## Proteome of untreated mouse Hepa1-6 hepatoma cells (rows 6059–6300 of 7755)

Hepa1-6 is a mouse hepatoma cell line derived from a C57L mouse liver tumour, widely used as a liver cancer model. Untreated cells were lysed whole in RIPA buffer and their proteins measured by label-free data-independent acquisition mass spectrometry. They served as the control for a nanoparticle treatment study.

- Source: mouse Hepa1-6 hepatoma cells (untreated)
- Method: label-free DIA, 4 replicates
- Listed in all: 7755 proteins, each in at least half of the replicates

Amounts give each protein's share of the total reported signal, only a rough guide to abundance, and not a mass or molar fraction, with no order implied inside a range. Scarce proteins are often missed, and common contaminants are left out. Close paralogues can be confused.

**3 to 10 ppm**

| Gene | Accession | Description |
| --- | --- | --- |
| Abl1 | P00520 | Tyrosine-protein kinase ABL1 |
| Acer3 | Q9D099 | Alkaline ceramidase 3 |
| Adat1 | Q9JHI2 | tRNA-specific adenosine deaminase 1 |
| Adgrl2 | Q8JZZ7 | Adhesion G protein-coupled receptor L2 |
| Afmid | Q8K4H1 | Kynurenine formamidase |
| Agpat2 | Q8K3K7 | 1-acyl-sn-glycerol-3-phosphate acyltransferase beta |
| Akap8l | Q9R0L7 | A-kinase anchor protein 8-like |
| Alkbh7 | Q9D6Z0 | Alpha-ketoglutarate-dependent dioxygenase alkB homolog 7, mitochondrial |
| Ammecr1l | Q8JZZ6 | AMMECR1-like protein |
| Amot | Q8VHG2 | Angiomotin |
| Ankmy2 | Q3TPE9 | Ankyrin repeat and MYND domain-containing protein 2 |
| Ankrd1 | Q9CR42 | Ankyrin repeat domain-containing protein 1 |
| Ankrd13b | Q5F259 | Ankyrin repeat domain-containing protein 13B |
| Ap1s3 | Q7TN05 | AP-1 complex subunit sigma-3 |
| Ap3m2 | Q8R2R9 | AP-3 complex subunit mu-2 |
| Arb2a | Q3TNH5 | Cotranscriptional regulator ARB2A |
| Arhgap23 | Q69ZH9 | Rho GTPase-activating protein 23 |
| Arid4a | F8VPQ2 | AT-rich interactive domain-containing protein 4A |
| Arl5a | Q80ZU0 | ADP-ribosylation factor-like protein 5A |
| Arnt | P53762 | Aryl hydrocarbon receptor nuclear translocator |
| Atad5 | Q4QY64 | ATPase family AAA domain-containing protein 5 |
| Atf7ip | Q7TT18 | Activating transcription factor 7-interacting protein 1 |
| Atp10a | O54827 | Phospholipid-transporting ATPase VA |
| B3GNT2 | Q9Z222 | N-acetyllactosaminide beta-1,3-N-acetylglucosaminyltransferase 2 |
| B4galt5 | Q9JMK0 | Beta-1,4-galactosyltransferase 5 |
| Bclaf3 | A2AG58 | BCLAF1 and THRAP3 family member 3 |
| Bloc1s5 | Q8R015 | Biogenesis of lysosome-related organelles complex 1 subunit 5 |
| Bltp1 | A2AAE1 | Bridge-like lipid transfer protein family member 1 |
| Bmpr1a | P36895 | Bone morphogenetic protein receptor type-1A |
| Brat1 | Q8C3R1 | Integrator complex assembly factor BRAT1 |
| Brms1l | Q3U1T3 | Breast cancer metastasis-suppressor 1-like protein |
| Btbd9 | Q8C726 | BTB/POZ domain-containing protein 9 |
| Cab39l | Q9DB16 | Calcium-binding protein 39-like |
| Cacnb3 | P54285 | Voltage-dependent L-type calcium channel subunit beta-3 |
| Casp12 | O08736 | Caspase-12 |
| Casp9 | Q8C3Q9 | Caspase-9 |
| Ccn1 | P18406 | CCN family member 1 |
| Cdk2ap1 | O35207 | Cyclin-dependent kinase 2-associated protein 1 |
| Cdk5rap1 | Q8BTW8 | Mitochondrial tRNA methylthiotransferase CDK5RAP1 |
| Cenpi | Q8K1K4 | Centromere protein I |
| Cfap298 | Q8BL95 | Cilia- and flagella-associated protein 298 |
| Chd2 | E9PZM4 | Chromodomain-helicase-DNA-binding protein 2 |
| Cluap1 | Q8R3P7 | Clusterin-associated protein 1 |
| Cox20 | Q9D7J4 | Cytochrome c oxidase assembly protein COX20, mitochondrial |
| Cradd | O88843 | Death domain-containing protein CRADD |
| Cramp1 | Q6PG95 | Protein cramped-like |
| Crlf1 | Q9JM58 | Cytokine receptor-like factor 1 |
| Ctcf | Q61164 | Transcriptional repressor CTCF |
| Cth | Q8VCN5 | Cystathionine gamma-lyase |
| Cxcl15 | Q9WVL7 | C-X-C motif chemokine 15 |
| Cyld | Q80TQ2 | Ubiquitin carboxyl-terminal hydrolase CYLD |
| Cyth1 | Q9QX11 | Cytohesin-1 |
| Daglb | Q91WC9 | Diacylglycerol lipase-beta |
| Dcaf17 | Q3TUL7 | DDB1- and CUL4-associated factor 17 |
| Dcp2 | Q9CYC6 | m7GpppN-mRNA hydrolase |
| Ddr1 | Q03146 | Epithelial discoidin domain-containing receptor 1 |
| Dgka | O88673 | Diacylglycerol kinase alpha |
| Dhx40 | Q6PE54 | Probable ATP-dependent RNA helicase DHX40 |
| Dipk2a | Q3USZ8 | Divergent protein kinase domain 2A |
| Dnajc14 | Q921R4 | DnaJ homolog subfamily C member 14 |
| Dnajc22 | Q8CHS2 | DnaJ homolog subfamily C member 22 |
| Dppa4 | Q8CCG4 | Developmental pluripotency-associated protein 4 |
| Dpy19l1 | A6X919 | Protein C-mannosyl-transferase DPY19L1 |
| Ebag9 | Q9D0V7 | Receptor-binding cancer antigen expressed on SiSo cells |
| Eef1akmt1 | Q9CY45 | EEF1A lysine methyltransferase 1 |
| Ehbp1 | Q69ZW3 | EH domain-binding protein 1 |
| Eif4e3 | Q9DBB5 | Eukaryotic translation initiation factor 4E type 3 |
| Eno2 | P17183 | Gamma-enolase |
| Ercc1 | P07903 | DNA excision repair protein ERCC-1 |
| Ero1b | Q8R2E9 | ERO1-like protein beta |
| Etfrf1 | Q91V16 | Electron transfer flavoprotein regulatory factor 1 |
| Etv3 | Q8R4Z4 | ETS translocation variant 3 |
| Extl3 | Q9WVL6 | Exostosin-like 3 |
| Faim | Q9WUD8 | Fas apoptotic inhibitory molecule 1 |
| Fam135a | Q6NS59 | Protein FAM135A |
| Fam193a | Q8CGI1 | Protein FAM193A |
| Fam241a | Q9CZL2 | Uncharacterized protein FAM241A |
| Fchsd2 | Q3USJ8 | F-BAR and double SH3 domains protein 2 |
| Fdft1 | P53798 | Squalene synthase |
| Fignl1 | Q8BPY9 | Fidgetin-like protein 1 |
| Gas2 | P11862 | Growth arrest-specific protein 2 |
| Gfod1 | Q3UHD2 | Glucose-fructose oxidoreductase domain-containing protein 1 |
| Gle1 | Q8R322 | mRNA export factor GLE1 |
| Glt8d1 | Q6NSU3 | Glycosyltransferase 8 domain-containing protein 1 |
| Gmeb2 | P58929 | Glucocorticoid modulatory element-binding protein 2 |
| Gpatch8 | A2A6A1 | G patch domain-containing protein 8 |
| Gpcpd1 | Q8C0L9 | Glycerophosphocholine phosphodiesterase GPCPD1 |
| Gpn1 | Q8VCE2 | GPN-loop GTPase 1 |
| Gpr107 | Q8BUV8 | Protein GPR107 |
| Gprc5b | Q923Z0 | G-protein coupled receptor family C group 5 member B |
| Grip1 | Q925T6 | Glutamate receptor-interacting protein 1 |
| Gsta1 | P13745 | Glutathione S-transferase A1 |
| Gtpbp6 | Q3U6U5 | Putative GTP-binding protein 6 |
| Gtpbp8 | Q9CY28 | GTP-binding protein 8 |
| Hdac10 | Q6P3E7 | Polyamine deacetylase HDAC10 |
| Hif1an | Q8BLR9 | Hypoxia-inducible factor 1-alpha inhibitor |
| Hmgn5 | Q9JL35 | High mobility group nucleosome-binding domain-containing protein 5 |
| Hps1 | O08983 | BLOC-3 complex member HPS1 |
| Hsf1 | P38532 | Heat shock factor protein 1 |
| Hus1 | Q8BQY8 | Checkpoint protein HUS1 |
| Igfbp1 | P47876 | Insulin-like growth factor-binding protein 1 |
| Iigp1 | Q9QZ85 | Interferon-inducible GTPase 1 |
| Ing5 | Q9D8Y8 | Inhibitor of growth protein 5 |
| Iqcb1 | Q8BP00 | IQ calmodulin-binding motif-containing protein 1 |
| Itfg1 | Q99KW9 | T-cell immunomodulatory protein |
| Jmjd7 | P0C872 | Bifunctional peptidase and (3S)-lysyl hydroxylase Jmjd7 |
| Kctd9 | Q80UN1 | BTB/POZ domain-containing protein KCTD9 |
| Kif5c | P28738 | Kinesin heavy chain isoform 5C |
| Kirrel1 | Q80W68 | Kin of IRRE-like protein 1 |
| Klhl11 | Q8CE33 | Kelch-like protein 11 |
| Lmf1 | Q3U3R4 | Lipase maturation factor 1 |
| Lrch1 | P62046 | Leucine-rich repeat and calponin homology domain-containing protein 1 |
| Lrsam1 | Q80ZI6 | E3 ubiquitin-protein ligase LRSAM1 |
| Lsm11 | Q8BUV6 | U7 snRNA-associated Sm-like protein LSm11 |
| Ltbp3 | Q61810 | Latent-transforming growth factor beta-binding protein 3 |
| Lysmd1 | Q9D0E3 | LysM and putative peptidoglycan-binding domain-containing protein 1 |
| Mad2l1bp | Q9DCX1 | MAD2L1-binding protein |
| Map7 | O88735 | Ensconsin |
| Mcur1 | Q9CXD6 | Mitochondrial calcium uniporter regulator 1 |
| Men1 | O88559 | Menin |
| Mettl5 | Q8K1A0 | rRNA N(6)-adenosine-methyltransferase METTL5 |
| Mettl6 | Q8BVH9 | tRNA N(3)-cytidine methyltransferase METTL6 |
| Mlst8 | Q9DCJ1 | Target of rapamycin complex subunit LST8 |
| Mmaa | Q8C7H1 | Methylmalonic aciduria type A homolog, mitochondrial |
| Mrm2 | Q9CPY0 | rRNA methyltransferase 2, mitochondrial |
| Mtbp | Q8BJS8 | Mdm2-binding protein |
| Mthfs | Q9D110 | 5-formyltetrahydrofolate cyclo-ligase |
| Nckipsd | Q9ESJ4 | NCK-interacting protein with SH3 domain |
| Ndel1 | Q9ERR1 | Nuclear distribution protein nudE-like 1 |
| Nfat5 | Q9WV30 | Nuclear factor of activated T-cells 5 |
| Nfatc2ip | O09130 | NFATC2-interacting protein |
| Nfe2l2 | Q60795 | Nuclear factor erythroid 2-related factor 2 |
| Nr2c1 | Q505F1 | Nuclear receptor subfamily 2 group C member 1 |
| Nsd1 | O88491 | Histone-lysine N-methyltransferase, H3 lysine-36 specific |
| Nsl1 | Q8K305 | Kinetochore-associated protein NSL1 homolog |
| Nsun6 | Q7TS68 | tRNA (cytosine(72)-C(5))-methyltransferase NSUN6 |
| Nudt16 | Q6P3D0 | U8 snoRNA-decapping enzyme |
| Nudt8 | Q9CR24 | Mitochondrial coenzyme A diphosphatase NUDT8 |
| Osbpl1a | Q91XL9 | Oxysterol-binding protein-related protein 1 |
| Padi4 | Q9Z183 | Protein-arginine deiminase type-4 |
| Pafah2 | Q8VDG7 | Platelet-activating factor acetylhydrolase 2, cytoplasmic |
| Pced1b | Q8BGX1 | PC-esterase domain-containing protein 1B |
| Pcgf6 | Q99NA9 | Polycomb group RING finger protein 6 |
| Pdcd2l | Q8C5N5 | Programmed cell death protein 2-like |
| Pex1 | Q5BL07 | Peroxisomal ATPase PEX1 |
| Pex13 | Q9D0K1 | Peroxisomal membrane protein PEX13 |
| Phf21a | Q6ZPK0 | PHD finger protein 21A |
| Phf8 | Q80TJ7 | Histone lysine demethylase PHF8 |
| Phka2 | Q8BWJ3 | Phosphorylase b kinase regulatory subunit alpha, liver isoform |
| Phospho2 | Q9D9M5 | Pyridoxal phosphate phosphatase PHOSPHO2 |
| Pias1 | O88907 | E3 SUMO-protein ligase PIAS1 |
| Plekhh3 | Q8VCE9 | Pleckstrin homology domain-containing family H member 3 |
| Polr3h | Q9D2C6 | DNA-directed RNA polymerase III subunit RPC8 |
| Ppp2r5b | Q6PD28 | Serine/threonine-protein phosphatase 2A 56 kDa regulatory subunit beta isoform |
| Prkaa2 | Q8BRK8 | 5'-AMP-activated protein kinase catalytic subunit alpha-2 |
| Prkx | Q922R0 | cAMP-dependent protein kinase catalytic subunit PRKX |
| Prmt7 | Q922X9 | Protein arginine N-methyltransferase 7 |
| Prodh | Q9WU79 | Proline dehydrogenase 1, mitochondrial |
| Pros1 | Q08761 | Vitamin K-dependent protein S |
| Ptgs1 | P22437 | Prostaglandin G/H synthase 1 |
| Q3TEI4 | Q3TEI4 | Uncharacterized protein C15orf39 homolog |
| Qpctl | Q8BH73 | Glutaminyl-peptide cyclotransferase-like protein |
| Rab40c | Q8VHQ4 | Ras-related protein Rab-40C |
| Rad17 | Q6NXW6 | Cell cycle checkpoint protein RAD17 |
| Rap1gap2 | Q5SVL6 | Rap1 GTPase-activating protein 2 |
| Rasa2 | P58069 | Ras GTPase-activating protein 2 |
| Rbm33 | Q9CXK9 | RNA-binding protein 33 |
| Ric8b | Q80XE1 | Chaperone Ric-8B |
| Rnf10 | Q3UIW5 | E3 ubiquitin-protein ligase RNF10 |
| Rnf11 | Q9QYK7 | RING finger protein 11 |
| Rnf31 | Q924T7 | E3 ubiquitin-protein ligase RNF31 |
| rp9 | P97762 | Retinitis pigmentosa 9 protein homolog |
| Rps19bp1 | Q8C6B9 | Active regulator of SIRT1 |
| Rrm2b | Q6PEE3 | Ribonucleoside-diphosphate reductase subunit M2 B |
| Rsrc1 | Q9DBU6 | Serine/Arginine-related protein 53 |
| Rtel1 | Q0VGM9 | Regulator of telomere elongation helicase 1 |
| Rubcn | Q80U62 | Run domain Beclin-1-interacting and cysteine-rich domain-containing protein |
| S100pbp | Q9D5K4 | S100P-binding protein |
| Sav1 | Q8VEB2 | Protein salvador homolog 1 |
| Sdcbp2 | Q99JZ0 | Syntenin-2 |
| Sec14l2 | Q99J08 | SEC14-like protein 2 |
| Sestd1 | Q80UK0 | SEC14 domain and spectrin repeat-containing protein 1 |
| Sh2d4a | Q9D7V1 | SH2 domain-containing protein 4A |
| Sh3pxd2a | O89032 | SH3 and PX domain-containing protein 2A |
| Shkbp1 | Q6P7W2 | SH3KBP1-binding protein 1 |
| Sidt2 | Q8CIF6 | SID1 transmembrane family member 2 |
| Sik1 | Q60670 | Serine/threonine-protein kinase SIK1 |
| Slc19a2 | Q9EQN9 | Thiamine transporter 1 |
| Slc25a25 | A2ASZ8 | Mitochondrial adenyl nucleotide antiporter SLC25A25 |
| Slc25a40 | Q8BGP6 | Mitochondrial glutathione transporter SLC25A40 |
| Slc39a1 | Q9QZ03 | Zinc transporter ZIP1 |
| Slc6a8 | Q8VBW1 | Sodium- and chloride-dependent creatine transporter 1 |
| Slc9a8 | Q8R4D1 | Sodium/hydrogen exchanger 8 |
| Snx15 | Q91WE1 | Sorting nexin-15 |
| Sort1 | Q6PHU5 | Sortilin |
| Spdl1 | Q923A2 | Protein Spindly |
| Stat2 | Q9WVL2 | Signal transducer and activator of transcription 2 |
| Stc1 | O55183 | Stanniocalcin-1 |
| Stk11ip | Q3TAA7 | Serine/threonine-protein kinase 11-interacting protein |
| Stk16 | O88697 | Serine/threonine-protein kinase 16 |
| Suco | Q8C341 | SUN domain-containing ossification factor |
| Syde1 | Q9DBZ9 | Rho GTPase-activating protein SYDE1 |
| Sypl1 | O09117 | Synaptophysin-like protein 1 |
| Taf7 | Q9R1C0 | Transcription initiation factor TFIID subunit 7 |
| Taok2 | Q6ZQ29 | Serine/threonine-protein kinase TAO2 |
| Tbck | Q8BM85 | TBC domain-containing protein kinase-like protein |
| Tceal8 | Q9CZY2 | Transcription elongation factor A protein-like 8 |
| Tceal9 | Q9DD24 | Transcription elongation factor A protein-like 9 |
| Tdp1 | Q8BJ37 | Tyrosyl-DNA phosphodiesterase 1 |
| Tent2 | Q91YI6 | Poly(A) RNA polymerase GLD2 |
| Tfb1m | Q8JZM0 | Dimethyladenosine transferase 1, mitochondrial |
| Tgfb1 | P04202 | Transforming growth factor beta-1 proprotein |
| Thg1l | Q9CY52 | Probable tRNA(His) guanylyltransferase |
| Tinf2 | Q9QXG9 | TERF1-interacting nuclear factor 2 |
| Tlcd3a | Q5ND56 | TLC domain-containing protein 3A |
| Tmem126b | Q9D1R1 | Complex I assembly factor TMEM126B, mitochondrial |
| Tmem245 | B1AZA5 | Transmembrane protein 245 |
| Tmem268 | Q8R239 | Transmembrane protein 268 |
| Tnfrsf21 | Q9EPU5 | Tumor necrosis factor receptor superfamily member 21 |
| Tomm40l | Q9CZR3 | Mitochondrial import receptor subunit TOM40B |
| Tpcn1 | Q9EQJ0 | Two pore calcium channel protein 1 |
| Traf2 | P39429 | TNF receptor-associated factor 2 |
| Trim37 | Q6PCX9 | E3 ubiquitin-protein ligase TRIM37 |
| Trim44 | Q9QXA7 | Tripartite motif-containing protein 44 |
| Trub2 | Q91WG3 | Pseudouridylate synthase TRUB2, mitochondrial |
| Tsku | Q8CBR6 | Tsukushi |
| Ttk | P35761 | Dual specificity protein kinase TTK |
| Tubgcp6 | G5E8P0 | Gamma-tubulin complex component 6 |
| Uqcc3 | Q8K2T4 | Ubiquinol-cytochrome-c reductase complex assembly factor 3 |
| Uqcc5 | Q8C1Q6 | Ubiquinol-cytochrome c reductase complex assembly factor 5 |
| Usp30 | Q3UN04 | Ubiquitin carboxyl-terminal hydrolase 30 |
| Wwtr1 | Q9EPK5 | WW domain-containing transcription regulator protein 1 |
| Xaf1 | Q5NBU8 | XIAP-associated factor 1 |
| Yod1 | Q8CB27 | Ubiquitin thioesterase OTU1 |
| Zmym4 | A2A791 | Zinc finger MYM-type protein 4 |
| Zmynd11 | Q8R5C8 | Zinc finger MYND domain-containing protein 11 |
| Znf22 | Q9ERU3 | Zinc finger protein 22 |
| Znf385a | Q8VD12 | Zinc finger protein 385A |
| Znf431 | E9QAG8 | Zinc finger protein 431 |
| Znrf3 | Q5SSZ7 | E3 ubiquitin-protein ligase ZNRF3 |
| Zswim3 | Q8CFL8 | Zinc finger SWIM domain-containing protein 3 |
| Zzz3 | Q6KAQ7 | ZZ-type zinc finger-containing protein 3 |